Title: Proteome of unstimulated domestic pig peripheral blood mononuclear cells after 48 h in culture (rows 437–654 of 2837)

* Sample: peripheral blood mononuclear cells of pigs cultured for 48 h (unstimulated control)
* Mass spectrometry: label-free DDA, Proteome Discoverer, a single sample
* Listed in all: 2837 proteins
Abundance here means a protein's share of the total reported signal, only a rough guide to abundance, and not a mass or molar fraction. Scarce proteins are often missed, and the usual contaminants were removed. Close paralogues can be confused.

Gene	Protein id	Protein	Amount (ppm)
ARHGAP25	ENSSSCP00000008907	ARHGAP25 HGNC Symbol	320
COX4I1	ENSSSCP00000022554	COX4I1 HGNC Symbol	320
RDX	ENSSSCP00000015937	RDX HGNC Symbol	320
ERP44	ENSSSCP00000005783	ERP44 HGNC Symbol	320
SERPINB9	ENSSSCP00000026662	SERPINB9 HGNC Symbol	320
PSMC6	ENSSSCP00000005416	PSMC6 HGNC Symbol	320
AP1B1	ENSSSCP00000027954	AP1B1 HGNC Symbol	320
GLRX	ENSSSCP00000015066		320
RPL15	ENSSSCP00000024447	RPL15 HGNC Symbol	320
COPA	ENSSSCP00000006809	COPA HGNC Symbol	320
IMMT	ENSSSCP00000027120	IMMT HGNC Symbol	310
EIF3A	ENSSSCP00000011378	EIF3A HGNC Symbol	310
ACAT1	ENSSSCP00000025827	ACAT1 HGNC Symbol	310
PPP2CA	ENSSSCP00000016788		310
EWSR1	ENSSSCP00000010645	EWSR1 HGNC Symbol	310
SMC1A	ENSSSCP00000013117	SMC1A HumanOrth	310
ADK	ENSSSCP00000011000	ADK HGNC Symbol	310
UBE2L3	ENSSSCP00000010761		310
SUMO2	P61958	Small ubiquitin-related modifier 2	310
HSD17B10	ENSSSCP00000029637	HSD17B10 HGNC Symbol	310
TNPO1	ENSSSCP00000025214	TNPO1 HGNC Symbol	310
PSMD13	ENSSSCP00000015489	PSMD13 HGNC Symbol	300
SSRP1	ENSSSCP00000024875	SSRP1 HGNC Symbol	300
EIF2S1	ENSSSCP00000023652	EIF2S1 HGNC Symbol	300
YWHAH	ENSSSCP00000010705	YWHAH HGNC Symbol	300
RANBP2	ENSSSCP00000008687	RANBP2 HGNC Symbol	300
HK1	ENSSSCP00000010931	HK1 HGNC Symbol	300
MYBBP1A	ENSSSCP00000018942	MYBBP1A HGNC Symbol	300
NAP1L1	ENSSSCP00000000553	NAP1L1 HGNC Symbol	300
SMC3	ENSSSCP00000011319	SMC3 HGNC Symbol	300
PPM1G	ENSSSCP00000027484	PPM1G HGNC Symbol	300
RPL10A	ENSSSCP00000001676		300
ATP5O	ENSSSCP00000012823		290
GUSB	ENSSSCP00000008265		290
GRB2	ENSSSCP00000018229		290
SUCLG1	ENSSSCP00000008806	SUCLG1 HGNC Symbol	290
ACTN2	ENSSSCP00000010818	ACTN2 HGNC Symbol	290
DDX21	ENSSSCP00000010925	DDX21 HGNC Symbol	290
SF1	ENSSSCP00000013846	SF1 HGNC Symbol	290
RAB7A	ENSSSCP00000012378	RAB7A HGNC Symbol	290
BUB3	ENSSSCP00000011435	BUB3 HGNC Symbol	290
FAM49B	ENSSSCP00000006369	FAM49B HGNC Symbol	290
COX5A	ENSSSCP00000020264	COX5A HGNC Symbol	290
HK3	ENSSSCP00000014937	HK3 HGNC Symbol	290
SLC25A3	ENSSSCP00000000949	SLC25A3 HGNC Symbol	290
DNPEP	ENSSSCP00000017183	DNPEP HGNC Symbol	290
RPL17	ENSSSCP00000027325	RPL17 HGNC Symbol	290
SF3B1	ENSSSCP00000017031	SF3B1 HGNC Symbol	290
PSMD11	ENSSSCP00000018786	PSMD11 HGNC Symbol	290
NPEPPS	ENSSSCP00000018561	NPEPPS HumanOrth	290
S100A11	ENSSSCP00000021681		290
ATP5H	ENSSSCP00000020095	ATP5H HumanOrth	290
KHDRBS1	ENSSSCP00000025836	KHDRBS1 HGNC Symbol	280
PSMC3	ENSSSCP00000014067	PSMC3 HGNC Symbol	280
CRLF3	ENSSSCP00000018798		280
S100B	ENSSSCP00000019366	S100B HGNC Symbol	280
RBBP7	ENSSSCP00000012932	RBBP7 HGNC Symbol	280
DCPS	Q8MIZ3	m7GpppX diphosphatase	280
COPB2	ENSSSCP00000012432	COPB2 HGNC Symbol	280
SNRPD1	ENSSSCP00000004008	SNRPD1 HGNC Symbol	280
PES1	ENSSSCP00000010681	PES1 HumanOrth	280
RPL24	ENSSSCP00000012733	RPL24 HGNC Symbol	280
EIF6	ENSSSCP00000020345	EIF6 HGNC Symbol	280
CPNE3	ENSSSCP00000006545	CPNE3 HGNC Symbol	280
SNRPD2	ENSSSCP00000023248	SNRPD2 HGNC Symbol	280
LAMP1	ENSSSCP00000010202	LAMP1 HGNC Symbol	270
THRAP3	ENSSSCP00000023804	THRAP3 HumanOrth	270
RPL32	ENSSSCP00000024411		270
PSIP1	ENSSSCP00000005572	PSIP1 HGNC Symbol	270
EIF3I	ENSSSCP00000003916	EIF3I HGNC Symbol	270
RPL23	ENSSSCP00000023781		270
TAPBP	ENSSSCP00000001636	TAPBP HGNC Symbol	270
PTPN1	ENSSSCP00000007956	PTPN1 m-curated	270
MTA2	ENSSSCP00000013892	MTA2 HGNC Symbol	270
PGM1	ENSSSCP00000004124	PGM1 HGNC Symbol	270
UBE2D3	ENSSSCP00000009776	UBE2D3 m-curated	270
VPS35	ENSSSCP00000021331	VPS35 HGNC Symbol	270
RPS5	ENSSSCP00000004324	RPS5 HGNC Symbol	270
ADD1	ENSSSCP00000009266		260
SNRPA1	ENSSSCP00000006200	SNRPA1 HGNC Symbol	260
WDR11	ENSSSCP00000026679	WDR11 HumanOrth	260
PRKCSH	ENSSSCP00000014481	PRKCSH HGNC Symbol	260
MKI67	ENSSSCP00000022710	MKI67 HGNC Symbol	260
VAT1	ENSSSCP00000020816	VAT1 HGNC Symbol	260
PPA1	ENSSSCP00000010939	PPA1 HGNC Symbol	260
KARS	ENSSSCP00000002919	KARS HGNC Symbol	260
FLNB	ENSSSCP00000012224	FLNB HGNC Symbol	260
VDAC3	ENSSSCP00000007488	VDAC3 HumanOrth	260
GARS	ENSSSCP00000017666	GARS HGNC Symbol	260
XPO1	ENSSSCP00000025047	XPO1 HGNC Symbol	260
PUF60	ENSSSCP00000028171	PUF60 HGNC Symbol	260
NACA	ENSSSCP00000029600	NACA Clone-based (Vega)	260
UPP1	ENSSSCP00000027238	UPP1 HGNC Symbol	260
SIN3A	ENSSSCP00000002055	SIN3A HGNC Symbol	260
TUBA4A	ENSSSCP00000017178	TUBA4A HGNC Symbol	260
RPL30	ENSSSCP00000006493	RPL30 HGNC Symbol	260
CS	ENSSSCP00000021332		260
PSMC5	P62197	26S proteasome regulatory subunit 8	260
SAFB	ENSSSCP00000014369	SAFB HGNC Symbol	260
TTLL12	ENSSSCP00000000036	TTLL12 HumanOrth	260
SERPINB10	ENSSSCP00000005260	SERPINB10 HGNC Symbol	250
RPL35A	ENSSSCP00000020979	RPL35A HumanOrth	250
GSTO1	Q9N1F5	Glutathione S-transferase omega-1	250
CD44	ENSSSCP00000014130	CD44 HGNC Symbol	250
IDH3A	ENSSSCP00000001919	IDH3A HGNC Symbol	250
PCK2	ENSSSCP00000002196		250
PTPRA	ENSSSCP00000011627	PTPRA HumanOrth	250
THYN1	ENSSSCP00000021651	THYN1 HumanOrth	250
FYN	ENSSSCP00000004771		250
ACIN1	ENSSSCP00000002224	ACIN1 HGNC Symbol	250
RPS26	ENSSSCP00000000393	RPS26 HumanOrth	250
CNP	ENSSSCP00000018459	CNP HGNC Symbol	250
ANXA7	ENSSSCP00000022621	ANXA7 HGNC Symbol	250
TFRC	ENSSSCP00000012619		250
USP7	ENSSSCP00000008441	USP7 HGNC Symbol	250
GLOD4	ENSSSCP00000018866	GLOD4 HGNC Symbol	250
ACO1	ENSSSCP00000024376	ACO1 HGNC Symbol	240
PSMA2	ENSSSCP00000020984		240
PPIB	ENSSSCP00000004914	PPIB HumanOrth	240
SEC31A	ENSSSCP00000009858	SEC31A HGNC Symbol	240
CTSZ	ENSSSCP00000008030		240
STRAP	ENSSSCP00000025598	STRAP HGNC Symbol	240
CAPN2	ENSSSCP00000026311	CAPN2 HGNC Symbol	240
RPL12	ENSSSCP00000006012		240
ACADS	ENSSSCP00000010581	ACADS HGNC Symbol	240
LCP2	ENSSSCP00000018018	LCP2 HGNC Symbol	240
PRRC1	ENSSSCP00000015161	PRRC1 HumanOrth	240
CTR9	ENSSSCP00000014251	CTR9 HGNC Symbol	240
MAT2A	ENSSSCP00000024328	MAT2A m-curated	240
IMPDH2	ENSSSCP00000012125	IMPDH2 HGNC Symbol	240
FDPS	ENSSSCP00000006940		240
AK2	ENSSSCP00000027076	AK2 HGNC Symbol	230
TUBB4B	ENSSSCP00000006259	TUBB4B HGNC Symbol	230
RPL10L	ENSSSCP00000005379	RPL10L HGNC Symbol	230
LARS	ENSSSCP00000015334	LARS HumanOrth	230
PABPN1	ENSSSCP00000002211	PABPN1 HGNC Symbol	230
C21orf33	ENSSSCP00000024062	C21orf33 HGNC Symbol	230
SNRNP70	ENSSSCP00000025619	SNRNP70 HGNC Symbol	230
RAVER1	ENSSSCP00000014512		230
ARCN1	ENSSSCP00000021552	ARCN1 HGNC Symbol	230
GLO1	ENSSSCP00000022159	GLO1 HGNC Symbol	230
PSMB8	ENSSSCP00000001581		230
ADH5	ENSSSCP00000009795	ADH5 HGNC Symbol	230
PSPC1	ENSSSCP00000010218	PSPC1 HGNC Symbol	230
RPL18A	ENSSSCP00000014769	RPL18A HGNC Symbol	230
UBA1	ENSSSCP00000013057	UBA1 HGNC Symbol	230
SF3B3	ENSSSCP00000002940	SF3B3 HGNC Symbol	230
ACSF2	ENSSSCP00000018615	ACSF2 HGNC Symbol	230
TOP1	ENSSSCP00000023570	TOP1 HGNC Symbol	230
SF3A3	ENSSSCP00000003948	SF3A3 HGNC Symbol	230
RAB1A	ENSSSCP00000008922	RAB1A HGNC Symbol	230
RPS10	ENSSSCP00000001659	RPS10 HGNC Symbol	220
OTUB1	ENSSSCP00000013872		220
STAT3	ENSSSCP00000018439		220
NOP58	ENSSSCP00000022063	NOP58 HGNC Symbol	220
THOP1	ENSSSCP00000014316	THOP1 HGNC Symbol	220
TPM4	P67937	Tropomyosin alpha-4 chain	220
GOT1	P00503	Aspartate aminotransferase, cytoplasmic	220
PDHA1	ENSSSCP00000021757	PDHA1 HGNC Symbol	220
TXNL1	ENSSSCP00000004891	TXNL1 HGNC Symbol	220
PITPNB	ENSSSCP00000023188	PITPNB HGNC Symbol	220
ATP6V1E1	ENSSSCP00000000815		220
DDX46	ENSSSCP00000026552	DDX46 HGNC Symbol	220
MTAP	ENSSSCP00000005522	MTAP HumanOrth	220
RAP1B	ENSSSCP00000019310	RAP1B HumanOrth	220
GFPT1	ENSSSCP00000008902	GFPT1 m-curated	220
NAXD	ENSSSCP00000026951	NAXD m-curated	220
ANP32E	ENSSSCP00000007101	ANP32E HGNC Symbol	220
TCEA1	ENSSSCP00000006674	TCEA1 HGNC Symbol	220
MCM4	ENSSSCP00000006686	MCM4 HGNC Symbol	220
STK26	ENSSSCP00000025958	STK26 m-curated	220
PHB2	ENSSSCP00000026414	PHB2 HGNC Symbol	220
EDC4	ENSSSCP00000002990	EDC4 HumanOrth	210
SMARCC2	ENSSSCP00000000404	SMARCC2 HumanOrth	210
RAB6C	ENSSSCP00000015747	RAB6C HGNC Symbol	210
FNBP1	ENSSSCP00000006095	FNBP1 HGNC Symbol	210
IPO5	ENSSSCP00000010155	IPO5 HGNC Symbol	210
PRPF4	ENSSSCP00000022150	PRPF4 HGNC Symbol	210
CYBB	ENSSSCP00000029153	CYBB HGNC Symbol	210
GPD2	ENSSSCP00000016821	GPD2 m-curated	210
LAP3	P28839	Cytosol aminopeptidase	210
TES	ENSSSCP00000017624	TES HGNC Symbol	210
RNF213	ENSSSCP00000018165	RNF213 HGNC Symbol	210
C14orf166	ENSSSCP00000005407	C14orf166 HGNC Symbol	210
ASAH1	ENSSSCP00000007453	ASAH1 HGNC Symbol	210
GBA	ENSSSCP00000006950		210
RBM14	ENSSSCP00000025405	RBM14 HGNC Symbol	210
SGTA	ENSSSCP00000014315	SGTA HGNC Symbol	210
RPA1	ENSSSCP00000023457	RPA1 HGNC Symbol	210
DNAJA2	ENSSSCP00000003066	DNAJA2 HGNC Symbol	210
ARPC5L	ENSSSCP00000005995	ARPC5L HGNC Symbol	200
GUK1	ENSSSCP00000014875	GUK1 HumanOrth	200
EIF4A2	ENSSSCP00000012574		200
PDHB	ENSSSCP00000020660		200
APMAP	ENSSSCP00000007595	APMAP m-curated	200
ACADVL	ENSSSCP00000024911	ACADVL UniProtKB Gene Name	200
RPL27	A1XQU5	Large ribosomal subunit protein eL27	200
SPTBN2	ENSSSCP00000023912	SPTBN2 HumanOrth	200
BIN1	ENSSSCP00000016660	BIN1 HGNC Symbol	200
SRSF6	ENSSSCP00000007842		200
EIF3E	ENSSSCP00000006446	EIF3E HumanOrth	200
SPR	ENSSSCP00000008871	SPR HGNC Symbol	200
RPRD1B	ENSSSCP00000007820	RPRD1B HGNC Symbol	200
SH3BGRL	ENSSSCP00000013250	SH3BGRL HGNC Symbol	200
DBNL	ENSSSCP00000017711	DBNL HGNC Symbol	200
PFKL	ENSSSCP00000022897	PFKL HGNC Symbol	200
SQRDL	ENSSSCP00000005026	SQRDL m-curated	200
MMS19	ENSSSCP00000011209	MMS19 HGNC Symbol	200
PGLS	ENSSSCP00000014756	PGLS HGNC Symbol	200
SNRPD3	ENSSSCP00000010731	SNRPD3 HGNC Symbol	200
CMPK1	Q29561	UMP-CMP kinase	200
SLC25A24	ENSSSCP00000007303	SLC25A24 m-curated	200
ANXA4	ENSSSCP00000008898		200
RPL21	ENSSSCP00000009925	RPL21 HGNC Symbol	200
EML4	ENSSSCP00000009035	EML4 HGNC Symbol	200
LUC7L3	ENSSSCP00000018604	LUC7L3 HGNC Symbol	190
GBP2	ENSSSCP00000007380	GBP2 Clone-based (Vega)	190
SDHB	ENSSSCP00000022052	SDHB HGNC Symbol	190